Arabidopsis thaliana ATP-dependent zinc metalloprotease FTSH 1, chloroplastic (FTSH1) [Q39102]

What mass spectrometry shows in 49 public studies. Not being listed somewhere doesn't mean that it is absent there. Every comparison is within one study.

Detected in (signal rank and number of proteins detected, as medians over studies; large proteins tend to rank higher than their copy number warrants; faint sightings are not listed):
• rosette; rank 130 of 3800 (3 studies, 130 to 230)
• leaf epidermis (Arabidopsis thaliana with Fusarium graminearum); rank 150 of 3600 (1 study)
• seedling (Arabidopsis thaliana with Actinacidiphila bryophytorum); rank 150 of 2400 (1 study)
• seedling (Arabidopsis thaliana with Actinacidiphila cocklensis); rank 160 of 2400 (1 study)
• shoot; rank 530 of 4400 (5 studies, 360 to 2100)
• leaf epidermis; rank 830 of 3700 (1 study)
• leaf; rank 720 of 2600 (12 studies, middle half 340 to 930)
• seedling; rank 1500 of 4100 (14 studies, middle half 720 to 1800)
• whole plant; rank 2000 of 5400 (4 studies, 800 to 2400)
• seed; rank 4700 of 7800 (1 study)

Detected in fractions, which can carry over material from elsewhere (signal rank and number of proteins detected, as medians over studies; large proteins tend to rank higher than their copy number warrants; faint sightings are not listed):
• chloroplasts; rank 27 of 3700 (1 study)
• leaf, chloroplasts; rank 19 of 1400 (1 study)
• thylakoid, stroma lamellae; rank 13 of 410 (1 study)
• leaf, thylakoid BN-PAGE band 2; rank 22 of 440 (1 study)
• leaf, thylakoid BN-PAGE band 1; rank 25 of 460 (1 study)
• thylakoid, grana; rank 19 of 240 (1 study)
• leaf, thylakoid BN-PAGE band 3; rank 27 of 380 (1 study)
• leaf, thylakoid membranes; rank 56 of 1100 (3 studies, 46 to 120)
• shoot, thylakoids; rank 200 of 2600 (1 study)
• leaf, cell wall; rank 290 of 2300 (1 study)

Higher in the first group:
• 24 h white light vs 0 h (etiolated) — whole seedlings of Arabidopsis thaliana Col-0 grown 3 days in the dark — 4.1-fold (n=3)
• 48 h white light vs 0 h (etiolated) — whole seedlings of Arabidopsis thaliana Col-0 grown 3 days in the dark — 6.5-fold (n=3)
• 72 h white light vs 0 h (etiolated) — whole seedlings of Arabidopsis thaliana Col-0 grown 3 days in the dark — 6.9-fold (n=3)
• 96 h white light vs 0 h (etiolated) — whole seedlings of Arabidopsis thaliana Col-0 grown 3 days in the dark — 7.4-fold (n=3)
• light-grown vs dark-grown — Arabidopsis thaliana cell suspension cultures — quantified only in light (n=4)

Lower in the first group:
• 150 mM NaCl for 2 days vs untreated, in Col-0 — seedlings of Arabidopsis thaliana Col-0 — 2.1-fold (n=3)
• lincomycin vs untreated, in Col-0 — 6-day-old Arabidopsis thaliana Col-0 seedlings — quantified only in Col-0 control (n=3)
• lincomycin vs untreated, in gun1-102 mutant — 6-day-old Arabidopsis thaliana gun1-102 mutant seedlings — quantified only in gun1 control (n=3)
• var1-1 mutant vs wild type, under cold stress at 12 °C — whole Arabidopsis thaliana plants — 2.4-fold (n=3)
• proUBQ10::sfGFP-MfnG (OMY-producing) vs wild type — shoots of 14-day-old Arabidopsis thaliana seedlings grown on MS Gelzan plates — 1.7-fold (n=3)

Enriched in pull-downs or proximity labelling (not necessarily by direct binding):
• SWP73B-YFP pull-down vs YFP-only control — anti-GFP pull-downs from three-week-old Arabidopsis thaliana plants — 2.3-fold (n=6)